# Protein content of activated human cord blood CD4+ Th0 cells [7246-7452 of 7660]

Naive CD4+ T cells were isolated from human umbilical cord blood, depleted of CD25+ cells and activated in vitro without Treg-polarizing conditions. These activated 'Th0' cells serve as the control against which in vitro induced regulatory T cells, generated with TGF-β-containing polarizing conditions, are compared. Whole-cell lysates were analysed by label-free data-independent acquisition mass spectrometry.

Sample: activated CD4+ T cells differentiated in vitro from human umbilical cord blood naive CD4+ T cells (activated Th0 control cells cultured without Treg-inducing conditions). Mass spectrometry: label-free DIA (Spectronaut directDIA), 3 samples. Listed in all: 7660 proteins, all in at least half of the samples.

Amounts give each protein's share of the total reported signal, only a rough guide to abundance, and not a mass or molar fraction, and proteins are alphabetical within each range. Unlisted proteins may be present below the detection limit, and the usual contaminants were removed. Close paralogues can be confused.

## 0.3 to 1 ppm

| Gene name | Accession | Name |
| --- | --- | --- |
| ABCC10 | Q5T3U5 | ATP-binding cassette sub-family C member 10 |
| ACSL6 | Q9UKU0 | Long-chain-fatty-acid--CoA ligase 6 |
| ADGRA3 | Q8IWK6 | Adhesion G protein-coupled receptor A3 |
| AEBP1 | Q8IUX7 | Adipocyte enhancer-binding protein 1 |
| AFDN | P55196 | Afadin |
| AFM | P43652 | Afamin |
| AHCYL2 | Q96HN2 | Adenosylhomocysteinase 3 |
| ALKBH3 | Q96Q83 | Alpha-ketoglutarate-dependent dioxygenase alkB homolog 3 |
| ANKRD54 | Q6NXT1 | Ankyrin repeat domain-containing protein 54 |
| AP3S2 | P59780 | AP-3 complex subunit sigma-2 |
| APAF1 | O14727 | Apoptotic protease-activating factor 1 |
| ARHGEF5 | Q12774 | Rho guanine nucleotide exchange factor 5 |
| ARMCX4 | Q5H9R4 | Armadillo repeat-containing X-linked protein 4 |
| ASB6 | Q9NWX5 | Ankyrin repeat and SOCS box protein 6 |
| ASPSCR1 | Q9BZE9 | Tether containing UBX domain for GLUT4 |
| ATL1 | Q8WXF7 | Atlastin-1 |
| AVEN | Q9NQS1 | Cell death regulator Aven |
| C1orf122 | Q6ZSJ8 | Uncharacterized protein C1orf122 |
| C2orf69 | Q8N8R5 | Mitochondrial protein C2orf69 |
| C6orf136 | Q5SQH8 | Uncharacterized protein C6orf136 |
| CCDC117 | Q8IWD4 | Coiled-coil domain-containing protein 117 |
| CD99L2 | Q8TCZ2 | CD99 antigen-like protein 2 |
| CDK19 | Q9BWU1 | Cyclin-dependent kinase 19 |
| CEP164 | Q9UPV0 | Centrosomal protein of 164 kDa |
| CFAP298 | P57076 | Cilia- and flagella-associated protein 298 |
| CFLAR | O15519 | CASP8 and FADD-like apoptosis regulator |
| CHAC2 | Q8WUX2 | Glutathione-specific gamma-glutamylcyclotransferase 2 |
| CHEK2 | O96017 | Serine/threonine-protein kinase Chk2 |
| CHURC1 | Q8WUH1 | Protein Churchill |
| COL6A1 | P12109 | Collagen alpha-1(VI) chain |
| CPEB4 | Q17RY0 | Cytoplasmic polyadenylation element-binding protein 4 |
| CPVL | Q9H3G5 | Probable serine carboxypeptidase CPVL |
| CTSL | P07711 | Procathepsin L |
| CUL7 | Q14999 | Cullin-7 |
| CYTH2 | Q99418 | Cytohesin-2 |
| DBP | Q10586 | D site-binding protein |
| DCAF12 | Q5T6F0 | DDB1- and CUL4-associated factor 12 |
| DCTN5 | Q9BTE1 | Dynactin subunit 5 |
| DCUN1D3 | Q8IWE4 | DCN1-like protein 3 |
| DDX12P | Q92771 | Putative ATP-dependent DNA helicase DDX12 |
| DGCR2 | P98153 | Integral membrane protein DGCR2/IDD |
| DHX32 | Q7L7V1 | Putative pre-mRNA-splicing factor ATP-dependent RNA helicase DHX32 |
| DMXL1 | Q9Y485 | DmX-like protein 1 |
| DNAJB4 | Q9UDY4 | DnaJ homolog subfamily B member 4 |
| DNAJB5 | O75953 | DnaJ homolog subfamily B member 5 |
| DPH5 | Q9H2P9 | Diphthine methyl ester synthase |
| DYRK2 | Q92630 | Dual specificity tyrosine-phosphorylation-regulated kinase 2 |
| ENOX2 | Q16206 | Ecto-NOX disulfide-thiol exchanger 2 |
| ENSA | O43768 | Alpha-endosulfine |
| ENTPD4 | Q9Y227 | Ectonucleoside triphosphate diphosphohydrolase 4 |
| EPSTI1 | Q96J88 | Epithelial-stromal interaction protein 1 |
| ERCC6 | P0DP91 | Chimeric ERCC6-PGBD3 protein |
| ERVH48-1 | M5A8F1 | Suppressyn |
| ETAA1 | Q9NY74 | Ewing's tumor-associated antigen 1 |
| FAAH2 | Q6GMR7 | Fatty-acid amide hydrolase 2 |
| FADS3 | Q9Y5Q0 | Fatty acid desaturase 3 |
| FAM169A | Q9Y6X4 | Soluble lamin-associated protein of 75 kDa |
| FAM219A | Q8IW50 | Protein FAM219A |
| FAM83D | Q9H4H8 | Protein FAM83D |
| FBXO33 | Q7Z6M2 | F-box only protein 33 |
| FMNL3 | Q8IVF7 | Formin-like protein 3 |
| FOXN2 | P32314 | Forkhead box protein N2 |
| FRMD8 | Q9BZ67 | FERM domain-containing protein 8 |
| GALNT18 | Q6P9A2 | Polypeptide N-acetylgalactosaminyltransferase 18 |
| GALNT3 | Q14435 | Polypeptide N-acetylgalactosaminyltransferase 3 |
| GALNTL6 | Q49A17 | Polypeptide N-acetylgalactosaminyltransferase-like 6 |
| GALT | P07902 | Galactose-1-phosphate uridylyltransferase |
| GCLC | P48506 | Glutamate--cysteine ligase catalytic subunit |
| GLB1L2 | Q8IW92 | Beta-galactosidase-1-like protein 2 |
| GNAO1 | P09471 | Guanine nucleotide-binding protein G(o) subunit alpha |
| GPATCH2 | Q9NW75 | G patch domain-containing protein 2 |
| GPBP1L1 | Q9HC44 | Vasculin-like protein 1 |
| GRK5 | P34947 | G protein-coupled receptor kinase 5 |
| GSE1 | Q14687 | Genetic suppressor element 1 |
| HAUS2 | Q9NVX0 | HAUS augmin-like complex subunit 2 |
| HAVCR2 | Q8TDQ0 | Hepatitis A virus cellular receptor 2 |
| HMOX1 | P09601 | Heme oxygenase 1 |
| IFRD1 | O00458 | Interferon-related developmental regulator 1 |
| IGHM | P01871 | Immunoglobulin heavy constant mu |
| INSIG2 | Q9Y5U4 | Insulin-induced gene 2 protein |
| IRF2BPL | Q9H1B7 | Probable E3 ubiquitin-protein ligase IRF2BPL |
| JAG2 | Q9Y219 | Protein jagged-2 |
| JMJD4 | Q9H9V9 | 2-oxoglutarate and iron-dependent oxygenase JMJD4 |
| JMJD7 | P0C870 | Bifunctional peptidase and (3S)-lysyl hydroxylase JMJD7 |
| KDM4C | Q9H3R0 | Lysine-specific demethylase 4C |
| KIF21A | Q7Z4S6 | Kinesin-like protein KIF21A |
| KLHL18 | O94889 | Kelch-like protein 18 |
| LAMTOR5 | O43504 | Ragulator complex protein LAMTOR5 |
| LANCL2 | Q9NS86 | LanC-like protein 2 |
| LARP1B | Q659C4 | La-related protein 1B |
| LDB1 | Q86U70 | LIM domain-binding protein 1 |
| LGMN | Q99538 | Legumain |
| LIF | P15018 | Leukemia inhibitory factor |
| LSM10 | Q969L4 | U7 snRNA-associated Sm-like protein LSm10 |
| LYST | Q99698 | Lysosomal-trafficking regulator |
| LZTS2 | Q9BRK4 | Leucine zipper putative tumor suppressor 2 |
| MAP9 | Q49MG5 | Microtubule-associated protein 9 |
| MAPKBP1 | O60336 | Mitogen-activated protein kinase-binding protein 1 |
| MBTPS2 | O43462 | Membrane-bound transcription factor site-2 protease |
| MCRIP2 | Q9BUT9 | MAPK regulated corepressor interacting protein 2 |
| MED13L | Q71F56 | Mediator of RNA polymerase II transcription subunit 13-like |
| MEGF8 | Q7Z7M0 | Multiple epidermal growth factor-like domains protein 8 |
| MELTF | P08582 | Melanotransferrin |
| MEOX2 | P50222 | Homeobox protein MOX-2 |
| MIEF2 | Q96C03 | Mitochondrial dynamics protein MID49 |
| MIGA1 | Q8NAN2 | Mitoguardin 1 |
| MRTFA | Q969V6 | Myocardin-related transcription factor A |
| MTMR12 | Q9C0I1 | Myotubularin-related protein 12 |
| N4BP1 | O75113 | NEDD4-binding protein 1 |
| NAA38 | Q9BRA0 | N-alpha-acetyltransferase 38, NatC auxiliary subunit |
| NLGN4Y | Q8NFZ3 | Neuroligin-4, Y-linked |
| NOCT | Q9UK39 | Nocturnin |
| OSBPL6 | Q9BZF3 | Oxysterol-binding protein-related protein 6 |
| PAAT | Q9H8K7 | ATPase PAAT |
| PAIP2 | Q9BPZ3 | Polyadenylate-binding protein-interacting protein 2 |
| PAWR | Q96IZ0 | PRKC apoptosis WT1 regulator protein |
| PCGF5 | Q86SE9 | Polycomb group RING finger protein 5 |
| PDE4DIP | Q5VU43 | Myomegalin |
| PDLIM1 | O00151 | PDZ and LIM domain protein 1 |
| PDZD11 | Q5EBL8 | PDZ domain-containing protein 11 |
| PEAK1 | Q9H792 | Inactive tyrosine-protein kinase PEAK1 |
| PEX7 | O00628 | Peroxisomal targeting signal 2 receptor |
| PIM3 | Q86V86 | Serine/threonine-protein kinase pim-3 |
| PJA1 | Q8NG27 | E3 ubiquitin-protein ligase Praja-1 |
| PLCL2 | Q9UPR0 | Inactive phospholipase C-like protein 2 |
| PLEKHA3 | Q9HB20 | Pleckstrin homology domain-containing family A member 3 |
| PLEKHA5 | Q9HAU0 | Pleckstrin homology domain-containing family A member 5 |
| PLEKHG1 | Q9ULL1 | Pleckstrin homology domain-containing family G member 1 |
| PLK4 | O00444 | Serine/threonine-protein kinase PLK4 |
| PLS1 | Q14651 | Plastin-1 |
| PLS3 | P13797 | Plastin-3 |
| PNRC1 | Q12796 | Proline-rich nuclear receptor coactivator 1 |
| POLQ | O75417 | DNA polymerase theta |
| POMP | Q9Y244 | Proteasome maturation protein |
| PPP1R3F | Q6ZSY5 | Protein phosphatase 1 regulatory subunit 3F |
| PPRC1 | Q5VV67 | Peroxisome proliferator-activated receptor gamma coactivator-related protein 1 |
| PRICKLE3 | O43900 | Prickle planar cell polarity protein 3 |
| PRKAR2B | P31323 | cAMP-dependent protein kinase type II-beta regulatory subunit |
| PRPF39 | Q86UA1 | Pre-mRNA-processing factor 39 |
| PRUNE1 | Q86TP1 | Exopolyphosphatase PRUNE1 |
| PSMG4 | Q5JS54 | Proteasome assembly chaperone 4 |
| PTGR2 | Q8N8N7 | Prostaglandin reductase 2 |
| PTK2 | Q05397 | Focal adhesion kinase 1 |
| PTPRE | P23469 | Receptor-type tyrosine-protein phosphatase epsilon |
| RANGRF | Q9HD47 | Ran guanine nucleotide release factor |
| RBL2 | Q08999 | Retinoblastoma-like protein 2 |
| RBSN | Q9H1K0 | Rabenosyn-5 |
| RC3H2 | Q9HBD1 | Roquin-2 |
| RECK | O95980 | Reversion-inducing cysteine-rich protein with Kazal motifs |
| RNF123 | Q5XPI4 | E3 ubiquitin-protein ligase RNF123 |
| RRM2B | Q7LG56 | Ribonucleoside-diphosphate reductase subunit M2 B |
| RWDD2B | P57060 | RWD domain-containing protein 2B |
| S100A8 | P05109 | Protein S100-A8 |
| S100B | P04271 | Protein S100-B |
| SAMD9L | Q8IVG5 | Sterile alpha motif domain-containing protein 9-like |
| SAYSD1 | Q9NPB0 | SAYSvFN domain-containing protein 1 |
| SCMH1 | Q96GD3 | Polycomb protein SCMH1 |
| SDCCAG8 | Q86SQ7 | Serologically defined colon cancer antigen 8 |
| SEC14L2 | O76054 | SEC14-like protein 2 |
| SECISBP2 | Q96T21 | Selenocysteine insertion sequence-binding protein 2 |
| SEL1L3 | Q68CR1 | Protein sel-1 homolog 3 |
| SETD1B | Q9UPS6 | Histone-lysine N-methyltransferase SETD1B |
| SGMS1 | Q86VZ5 | Phosphatidylcholine:ceramide cholinephosphotransferase 1 |
| SLC22A5 | O76082 | Organic cation/carnitine transporter 2 |
| SLC36A1 | Q7Z2H8 | Proton-coupled amino acid transporter 1 |
| SMPDL3B | Q92485 | Acid sphingomyelinase-like phosphodiesterase 3b |
| SNX18 | Q96RF0 | Sorting nexin-18 |
| SPIN2A/SPIN2B | Q99865 | Spindlin-2A |
| SS18L2 | Q9UHA2 | SS18-like protein 2 |
| SSTR3 | P32745 | Somatostatin receptor type 3 |
| ST6GALNAC1 | Q9NSC7 | Alpha-N-acetylgalactosaminide alpha-2,6-sialyltransferase 1 |
| STAP1 | Q9ULZ2 | Signal-transducing adaptor protein 1 |
| TATDN3 | Q17R31 | Deoxyribonuclease TATDN3 |
| TBX21 | Q9UL17 | T-box transcription factor TBX21 |
| TECPR2 | O15040 | Tectonin beta-propeller repeat-containing protein 2 |
| TET2 | Q6N021 | Methylcytosine dioxygenase TET2 |
| TLCD1 | Q96CP7 | TLC domain-containing protein 1 |
| TMCO6 | Q96DC7 | Transmembrane and coiled-coil domain-containing protein 6 |
| TMEM231 | Q9H6L2 | Transmembrane protein 231 |
| TMEM67 | Q5HYA8 | Meckelin |
| TPK1 | Q9H3S4 | Thiamine pyrophosphokinase 1 |
| TPMT | P51580 | Thiopurine S-methyltransferase |
| TRAIP | Q9BWF2 | E3 ubiquitin-protein ligase TRAIP |
| TRAK1 | Q9UPV9 | Trafficking kinesin-binding protein 1 |
| TRPC4AP | Q8TEL6 | Short transient receptor potential channel 4-associated protein |
| TTC21B | Q7Z4L5 | Tetratricopeptide repeat protein 21B |
| TTC31 | Q49AM3 | Tetratricopeptide repeat protein 31 |
| TTC33 | Q6PID6 | Tetratricopeptide repeat protein 33 |
| TTC39B | Q5VTQ0 | Tetratricopeptide repeat protein 39B |
| TXNL4B | Q9NX01 | Thioredoxin-like protein 4B |
| UBE2G1 | P62253 | Ubiquitin-conjugating enzyme E2 G1 |
| UHMK1 | Q8TAS1 | Serine/threonine-protein kinase Kist |
| USP11 | P51784 | Ubiquitin carboxyl-terminal hydrolase 11 |
| USP18 | Q9UMW8 | Ubl carboxyl-terminal hydrolase 18 |
| VPS13B | Q7Z7G8 | Intermembrane lipid transfer protein VPS13B |
| XCL1/XCL2 | P47992 | Lymphotactin |
| YOD1 | Q5VVQ6 | Ubiquitin thioesterase OTU1 |
| ZBTB24 | O43167 | Zinc finger and BTB domain-containing protein 24 |
| ZFP36 | P26651 | mRNA decay activator protein ZFP36 |
| ZFP64 | Q9NTW7 | Zinc finger protein 64 |
| ZNF263 | O14978 | Zinc finger protein 263 |
| ZNF513 | Q8N8E2 | Zinc finger protein 513 |
| ZNF516 | Q92618 | Zinc finger protein 516 |
| ZNF664 | Q8N3J9 | Zinc finger protein 664 |
| ZNF771 | Q7L3S4 | Zinc finger protein 771 |
| ZNRF1 | Q8ND25 | E3 ubiquitin-protein ligase ZNRF1 |
| ZWILCH | Q9H900 | Protein zwilch homolog |